Title: cmss1 (Protein CMSS1) in Danio rerio

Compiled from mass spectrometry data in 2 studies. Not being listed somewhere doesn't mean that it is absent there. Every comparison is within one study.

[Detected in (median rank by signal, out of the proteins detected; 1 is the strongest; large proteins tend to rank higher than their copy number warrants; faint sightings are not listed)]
- larval trunk | #3400 of 6800 (1 study)
- PAC2 cells | #3900 of 6400 (1 study)

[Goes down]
- zebrafish PAC2 embryonic cell line cultured cells; day 28 (late stationary phase) vs day 4 (early exponential phase): 1.9x (n=3)
- zebrafish PAC2 embryonic cell line cultured cells; day 18 (early stationary phase) vs day 7 (mid-exponential phase): 1.6x (n=3)